Title: MTHFD1 (C-1-tetrahydrofolate synthase, cytoplasmic), Gallus gallus

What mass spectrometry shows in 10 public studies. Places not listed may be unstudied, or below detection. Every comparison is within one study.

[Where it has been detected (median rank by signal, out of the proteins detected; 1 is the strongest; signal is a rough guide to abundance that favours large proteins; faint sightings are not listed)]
- liver	no. 84 of 3300 (2 studies, 33 to 130)
- bursa of Fabricius (Gallus gallus with Reticuloendotheliosis virus)	no. 120 of 5600 (1 study)
- DT40 cells	no. 140 of 5100 (2 studies, 120 to 150)
- midbrain	no. 330 of 5800 (1 study)
- chondrogenic micromass culture	no. 680 of 5900 (1 study)
- skeletal muscle	no. 300 of 1000 (1 study)
- embryonic fibroblasts	no. 640 of 2300 (1 study)
- brain	no. 1200 of 6300 (1 study)

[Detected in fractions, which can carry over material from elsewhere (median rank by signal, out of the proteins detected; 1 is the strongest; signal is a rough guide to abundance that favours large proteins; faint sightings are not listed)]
- DT40 cells, chromatin	no. 490 of 4200 (1 study)

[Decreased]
- chondrogenic micromass cultures from chicken embryonic limb bud chondroprogenitor cells; day 15 vs day 1 of chondrogenic culture: 1.8-fold (n=3)
- chondrogenic micromass cultures from chicken embryonic limb bud chondroprogenitor cells; day 6 vs day 1 of chondrogenic culture: 2.3-fold (n=3)

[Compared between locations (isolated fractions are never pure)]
- Gallus gallus embryo cells; migrasomes (collagen) vs cell body: 1.3-fold lower (n=3)
- Gallus gallus embryo cells; migrasomes (trypsin) vs cell body: 1.5-fold lower (n=2)